prp-40 (WW domain-containing protein ZK1098.1), Caenorhabditis elegans

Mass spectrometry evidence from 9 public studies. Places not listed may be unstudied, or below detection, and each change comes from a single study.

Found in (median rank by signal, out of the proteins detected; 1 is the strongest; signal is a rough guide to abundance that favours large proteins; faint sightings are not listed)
- young adult — no. 2900 of 5200 (2 studies, 2500 to 3200)
- whole body — no. 3100 of 5300 (2 studies, 3000 to 3100)
- whole organism — no. 3100 of 5200 (2 studies, 2700 to 3500)
- L4 larva — no. 3300 of 6000 (1 study)
- whole animal — no. 3800 of 6000 (1 study)

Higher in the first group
- insoluble protein aggregates from Caenorhabditis elegans | day 6 vs day 0, wild type | 3.1× (n=3)
- whole Caenorhabditis elegans worms | ufd-3 mutant vs wild type | 2× (n=3)

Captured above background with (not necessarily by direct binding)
- streptavidin pull-downs of biotinylated proteins from whole L4/young adult Caenorhabditis elegans MP3 strain | SUTU-7::TurboID pull-down vs SEC-61.B TurboID control | 3.4× (n=3)
- streptavidin pull-downs of biotinylated proteins from whole L4/young adult Caenorhabditis elegans MP3 strain | SUTU-7::TurboID pull-down in maco-1 mutant vs SEC-61.B TurboID control | 7.4× (n=3)